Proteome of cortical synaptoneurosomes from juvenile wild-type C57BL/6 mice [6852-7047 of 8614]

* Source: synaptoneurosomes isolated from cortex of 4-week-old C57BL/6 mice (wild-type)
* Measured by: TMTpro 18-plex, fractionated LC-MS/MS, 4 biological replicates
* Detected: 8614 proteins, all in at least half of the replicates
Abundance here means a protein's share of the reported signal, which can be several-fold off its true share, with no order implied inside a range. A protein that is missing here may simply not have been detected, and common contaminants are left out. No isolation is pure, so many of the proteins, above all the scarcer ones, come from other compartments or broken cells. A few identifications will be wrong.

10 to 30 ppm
Diphthine methyl ester synthase (Dph5); Fibroblast growth factor 14 (Fgf14): annotated in: nucleus; Trimeric intracellular cation channel type A (Tmem38a): annotated in: sarcoplasmic reticulum membrane and nucleus.

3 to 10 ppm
UPF0489 protein C5orf22 homolog (6030458C11Rik); Costars family protein ABRACL (Abracl); Uncharacterized protein C11orf96 homolog (Ag2): annotated in: cytoplasm; Aldehyde dehydrogenase, cytosolic 1 (Aldh1a7): annotated in: cytoplasm; tRNA (carboxymethyluridine(34)-5-O)-methyltransferase ALKBH8 (Alkbh8): annotated in: cytoplasm and nucleus; Anthrax toxin receptor 1 (Antxr1): annotated in: cell membrane and cell projection; Amine oxidase [copper-containing] 3 (Aoc3): annotated in: cell membrane; AP-4 complex subunit sigma-1 (Ap4s1): annotated in: Golgi; Rho GTPase-activating protein 27 (Arhgap27): annotated in: cytoplasm and membrane; Histone chaperone ASF1A (Asf1a): annotated in: nucleus and chromosome; Ubiquitin-like protein ATG12 (Atg12): annotated in: cytoplasm and preautophagosomal structure membrane; Polyamine-transporting ATPase 13A2 (Atp13a2): annotated in: lysosome and late endosome membrane; B-cell CLL/lymphoma 7 protein family member B (Bcl7b); Bromodomain-containing protein 7 (Brd7): annotated in: nucleus and chromosome; BTB/POZ domain-containing protein 1 (Btbd1): annotated in: cytoplasm; BTB domain containing 2 (Btbd2); Bystin (Bysl): annotated in: cytoplasm and nucleus; Carbonic anhydrase-related protein 11 (Ca11): annotated in: secreted; Voltage-dependent L-type calcium channel subunit alpha-1D (Cacna1d): annotated in: membrane; E3 ubiquitin-protein ligase CBL-B (Cblb): annotated in: cytoplasm; Cerebellin-4 (Cbln4): annotated in: secreted and synapse; Coiled-coil domain-containing protein 12 (Ccdc12); Cyclin-K (Ccnk): annotated in: nucleus; Serine-rich coiled-coil domain-containing protein 2 (Ccser2): annotated in: cytoplasm and cytoskeleton; ADP-ribosyl cyclase/cyclic ADP-ribose hydrolase 1 (Cd38): annotated in: membrane; Chromodomain-helicase-DNA-binding protein 9 (Chd9): annotated in: cytoplasm and nucleus.
Rab proteins geranylgeranyltransferase component A 2 (Chml): annotated in: cytoplasm and cytosol; Chondroitin sulfate synthase 2 (Chpf): annotated in: Golgi and cytoplasm; Muscarinic acetylcholine receptor M2 (Chrm2): annotated in: cell membrane and postsynaptic cell membrane; Cytosolic iron-sulfur assembly component 2A (Ciao2a): annotated in: cytoplasm; CLK4-associating serine/arginine rich protein (Clasrp): annotated in: nucleus and nucleoplasm; Calponin-1 (Cnn1); Collagen alpha-1(XIX) chain (Col19a1): annotated in: secreted and extracellular space; Cytochrome c oxidase assembly protein COX18, mitochondrial (Cox18): annotated in: mitochondrion; Corticotropin-releasing factor receptor 1 (Crhr1/Crhr2): annotated in: cell membrane and endosome; Ciliary rootlet coiled-coil protein 2 (Crocc2); Cryptochrome-2 (Cry2): annotated in: cytoplasm and nucleus; Beta/gamma crystallin domain-containing protein 3 (Crybg3); CTD small phosphatase-like protein 2 (Ctdspl2); Dopamine beta-hydroxylase (Dbh): annotated in: cytoplasmic vesicle and secretory vesicle lumen; Dysbindin domain-containing protein 1 (Dbndd1); Probable ATP-dependent RNA helicase DDX28 (Ddx28): annotated in: nucleus and mitochondrion; ATP-dependent RNA helicase DDX54 (Ddx54): annotated in: nucleus and nucleolus; Probable ATP-dependent RNA helicase DHX35 (Dhx35); Dynein axonemal assembly factor 10 (Dnaaf10): annotated in: dynein axonemal particle; DnaJ homolog subfamily C member 15 (Dnajc15): annotated in: mitochondrion; Exosome complex component MTR3 (Exosc6): annotated in: cytoplasm and nucleus; Exosome complex component RRP45 (Exosc9): annotated in: cytoplasm and nucleus; Exostosin-like 1 (Extl1): annotated in: endoplasmic reticulum; Failed axon connections homolog (Faxc): annotated in: membrane; F-box only protein 38 (Fbxo38): annotated in: cytoplasm and cytosol; F-box only protein 4 (Fbxo4): annotated in: cytoplasm.
FK506-binding protein-like (Fkbpl); Fibronectin type III domain-containing protein 10 (Fndc10): annotated in: membrane; FUN14 domain-containing protein 1 (Fundc1): annotated in: mitochondrion; FXYD domain-containing ion transport regulator (Fxyd7); Galactose-1-phosphate uridylyltransferase (Galt); Guanylate-binding protein 9 (Gbp9); Glycerophosphoinositol inositolphosphodiesterase GDPD2 (Gdpd2): annotated in: cell membrane and cytoplasm; Glucosamine 6-phosphate N-acetyltransferase (Gnpnat1): annotated in: Golgi and endosome membrane; RAB6-interacting golgin (Gorab): annotated in: cytoplasm and Golgi; Golgi reassembly-stacking protein 1 (Gorasp1): annotated in: Golgi; General transcription factor IIF subunit 1 (Gtf2f1): annotated in: nucleus; HEAT repeat-containing protein 6 (Heatr6); Homocysteine-responsive endoplasmic reticulum-resident ubiquitin-like domain member 1 protein (Herpud1): annotated in: endoplasmic reticulum; High mobility group nucleosome-binding domain-containing protein 3 (Hmgn3): annotated in: nucleus; Heme oxygenase 1 (Hmox1): annotated in: endoplasmic reticulum; Intraflagellar transport protein 27 homolog (Ift27): annotated in: cell projection and cilium; Intraflagellar transport protein 56 (Ift56): annotated in: cell projection and cilium; Immunoglobulin-binding protein 1b (Igbp1b): annotated in: cytoplasm; Mitochondrial inner membrane protease subunit 1 (Immp1l): annotated in: mitochondrion; Phosphatidylinositol 3,4,5-trisphosphate 5-phosphatase 1 (Inpp5d): annotated in: cytoplasm and cell membrane; Isochorismatase domain-containing protein 2B (Isoc2b): annotated in: cytoplasm and nucleus; Influenza virus NS1A-binding protein homolog (Ivns1abp): annotated in: cytoplasm and cytoskeleton; Kit ligand (Kitlg): annotated in: cell membrane and cytoplasm; Kelch-like protein 2 (Klhl2): annotated in: cytoplasm and cytoskeleton; Importin subunit alpha-1 (Kpna2): annotated in: cytoplasm and nucleus; LIM domain-containing protein 2 (Limd2): annotated in: cytoplasm and nucleus.
Low-density lipoprotein receptor-related protein 11 (Lrp11): annotated in: membrane; Low-density lipoprotein receptor-related protein 6 (Lrp6): annotated in: cell membrane and endoplasmic reticulum; U6 snRNA-associated Sm-like protein LSm1 (Lsm1): annotated in: cytoplasm and p-body; LYR motif-containing protein 1 (Lyrm1); Complex III assembly factor LYRM7 (Lyrm7): annotated in: mitochondrion; Hepatocyte growth factor receptor (Met): annotated in: membrane; Molybdopterin synthase sulfur carrier subunit (Mocs2): annotated in: cytoplasm and cytosol; Motile sperm domain-containing protein 1 (Mospd1): annotated in: endoplasmic reticulum and Golgi; Large ribosomal subunit protein bL34m (Mrpl34): annotated in: mitochondrion; Large ribosomal subunit protein mL52 (Mrpl52): annotated in: mitochondrion; Metallothionein-2 (Mt2); Methionine synthase reductase (Mtrr): annotated in: cytoplasm; Myocilin (Myoc): annotated in: secreted and Golgi; H/ACA ribonucleoprotein complex non-core subunit NAF1 (Naf1): annotated in: cytoplasm and nucleus; NEDD4 family-interacting protein 2 (Ndfip2): annotated in: endosome membrane and Golgi; NADH dehydrogenase (ubiquinone) complex I, assembly factor 6 (Ndufaf6): annotated in: mitochondrion; Nuclear factor 1 B-type (Nfib): annotated in: nucleus; Neutrophilic granule protein (Ngp): annotated in: secreted and cytoplasmic granule; Nitric oxide synthase 3 (Nos3): annotated in: membrane and caveola; Neurogenic locus notch homolog protein 2 (Notch2): annotated in: cell membrane and nucleus; GTPase NRas (Nras): annotated in: cell membrane and Golgi; Cancer-related nucleoside-triphosphatase homolog (Ntpcr); Transmembrane prolyl 4-hydroxylase (P4htm): annotated in: endoplasmic reticulum; PAN2-PAN3 deadenylation complex catalytic subunit Pan2 (Pan2): annotated in: cytoplasm and p-body; Pantothenate kinase 1 (Pank1): annotated in: nucleus and nucleolus; Pannexin-1 (Panx1): annotated in: cell membrane and endoplasmic reticulum.
Poly(A) polymerase alpha (Papola): annotated in: nucleus; Membrane progestin receptor beta (Paqr8): annotated in: cell membrane; Protocadherin gamma A6 (Pcdhga6); Pre-mRNA cleavage complex 2 protein Pcf11 (Pcf11): annotated in: nucleus; Peptide deformylase, mitochondrial (Pdf): annotated in: mitochondrion; PDZ domain-containing protein 4 (Pdzd4): annotated in: cytoplasm and cell cortex; Peroxisomal membrane protein PEX13 (Pex13): annotated in: peroxisome; Polyhomeotic-like protein 2 (Phc2): annotated in: nucleus; PHD finger protein 20-like protein 1 (Phf20l1): annotated in: nucleus; Phytanoyl-CoA dioxygenase, peroxisomal (Phyh): annotated in: peroxisome; Phosphatidylinositol glycan anchor biosynthesis, class G (Pigg); Phosphatidylinositol N-acetylglucosaminyltransferase subunit H (Pigh): annotated in: cytoplasm; Phosphatidylinositol N-acetylglucosaminyltransferase subunit P (Pigp): annotated in: membrane; 1-phosphatidylinositol 4,5-bisphosphate phosphodiesterase gamma-2 (Plcg2): annotated in: membrane raft; Inactive phospholipid phosphatase 7 (Plpp7): annotated in: nucleus and endoplasmic reticulum; Phosphomevalonate kinase (Pmvk): annotated in: cytoplasm and cytosol; DNA polymerase beta (Polb): annotated in: nucleus and cytoplasm; DNA-directed RNA polymerase (Polr3a); DNA-directed RNA polymerase III subunit RPC6 (Polr3f): annotated in: nucleus; DNA-directed RNA polymerase, mitochondrial (Polrmt): annotated in: mitochondrion; Protein phosphatase 1 regulatory subunit 14C (Ppp1r14c): annotated in: endomembrane system; Pre-mRNA-splicing factor 38B (Prpf38b): annotated in: nucleus; Receptor-type tyrosine-protein phosphatase C (Ptprc): annotated in: cell membrane and membrane raft; Uncharacterized protein C1orf50 homolog (Q5EBG8); Small membrane A-kinase anchor protein (Q9CPS8): annotated in: cell membrane; Transcriptional regulator QRICH1 (Qrich1): annotated in: nucleus and cytoplasm.
Rap guanine nucleotide exchange factor 3 (Rapgef3): annotated in: cytoplasm and membrane; RCC1 and BTB domain-containing protein 2 (Rcbtb2): annotated in: cytoplasmic vesicle and secretory vesicle; CapZ-interacting protein (Rcsd1); Ribonuclease P protein subunit p30 (Rpp30): annotated in: nucleus and nucleolus; RRP15-like protein (Rrp15); Retinoic acid receptor RXR-beta (Rxrb/Rxra/Rxrg): annotated in: nucleus and cytoplasm; S-adenosylmethionine sensor upstream of mTORC1 (Samtor); Histone deacetylase complex subunit SAP30L (Sap30l): annotated in: nucleus and nucleolus; SR-related and CTD-associated factor 4 (Scaf4): annotated in: nucleus; Secretory carrier-associated membrane protein 2 (Scamp2): annotated in: Golgi and recycling endosome membrane; Selenocysteine lyase (Scly): annotated in: cytoplasm and cytosol; Selenocysteine insertion sequence-binding protein 2-like (Secisbp2l); Secretion-regulating guanine nucleotide exchange factor (Sergef): annotated in: cytoplasm and nucleus; Serine/threonine-protein kinase Sgk2 (Sgk2): annotated in: cytoplasm and nucleus; Solute carrier family 13 (sodium/sulfate symporters), member 4 (Slc13a4); Reduced folate transporter (Slc19a1): annotated in: cell membrane and apical cell membrane; Solute carrier family 25 member 32 (Slc25a32): annotated in: mitochondrion; Solute carrier family 35 member F3 (Slc35f3): annotated in: membrane; Solute carrier family 35 member F6 (Slc35f6): annotated in: mitochondrion and lysosome; Sodium-coupled neutral amino acid symporter 2 (Slc38a2): annotated in: cell membrane; Cationic amino acid transporter 3 (Slc7a3): annotated in: cell membrane; SWI/SNF-related matrix-associated actin-dependent regulator of chromatin subfamily D member 3 (Smarcd3): annotated in: nucleus; Structural maintenance of chromosomes protein 5 (Smc5): annotated in: nucleus and chromosome; Essential MCU regulator, mitochondrial (Smdt1): annotated in: mitochondrion; Gene model 561, (NCBI) (Smim26); Small integral membrane protein 39 (Smim39).
Sorting nexin-11 (Snx11): annotated in: cell membrane and endosome; Signal peptidase complex subunit 3 (Spcs3): annotated in: endoplasmic reticulum; Msx2-interacting protein (Spen): annotated in: nucleus; S1 RNA-binding domain-containing protein 1 (Srbd1); Signal transducer and activator of transcription 2 (Stat2): annotated in: cytoplasm and nucleus; STING ER exit protein (Steep1): annotated in: cytoplasm and endoplasmic reticulum; Small vasohibin-binding protein (Svbp): annotated in: cytoplasm and secreted; Transcription initiation factor TFIID subunit 9 (Taf9/Taf9b): annotated in: nucleus; Chemokine-like protein TAFA-5 (Tafa5): annotated in: secreted; RISC-loading complex subunit TARBP2 (Tarbp2): annotated in: cytoplasm and perinuclear region; TBC1 domain family, member 19 (Tbc1d19); Dual specificity testis-specific protein kinase 1 (Tesk1): annotated in: cytoplasm and perinuclear region; Alpha-globin transcription factor CP2 (Tfcp2): annotated in: nucleus; Transmembrane protein 200C (Tmem200c); TraB domain-containing protein (Trabd); E3 ubiquitin-protein ligase TRIM35 (Trim35): annotated in: cytoplasm and nucleus; TSC22 domain family protein 2 (Tsc22d2); Teashirt homolog 3 (Tshz3): annotated in: nucleus and cell projection; Tetraspanin-5 (Tspan5): annotated in: cell membrane; Tubulin beta-1 chain (Tubb1): annotated in: cytoplasm and cytoskeleton; Thioredoxin reductase 3 (Txnrd3): annotated in: cytoplasm and nucleus; S-adenosyl-L-methionine-dependent tRNA 4-demethylwyosine synthase TYW1 (Tyw1); Ubiquitin-conjugating enzyme E2 B (Ube2b): annotated in: cell membrane and nucleus; Ubiquitin-conjugating enzyme E2 G2 (Ube2g2): annotated in: endoplasmic reticulum and lipid droplet; Ubinuclein-1 (Ubn1): annotated in: nucleus and nucleoplasm; Putative E3 ubiquitin-protein ligase UBR7 (Ubr7).
URB2 ribosome biogenesis 2 homolog (S. cerevisiae) (Urb2); U3 small nucleolar RNA-associated protein 18 homolog (Utp18): annotated in: nucleus and nucleolus; Ribosome biogenesis protein WDR12 (Wdr12): annotated in: nucleus and nucleolus; WD repeat-containing protein 46 (Wdr46): annotated in: nucleus and nucleolus; Integrator complex assembly factor WDR73 (Wdr73): annotated in: cytoplasm and cytoskeleton; WD repeat and SOCS box-containing protein 2 (Wsb2); Zinc finger C3HC-type protein 1 (Zc3hc1): annotated in: nucleus; Palmitoyltransferase ZDHHC18 (Zdhhc18): annotated in: Golgi; Palmitoyltransferase ZDHHC20 (Zdhhc20): annotated in: Golgi and cell membrane; Zinc fingers and homeoboxes protein 3 (Zhx3): annotated in: nucleus; Zinc finger and SCAN domain containing 18 (Zscan18).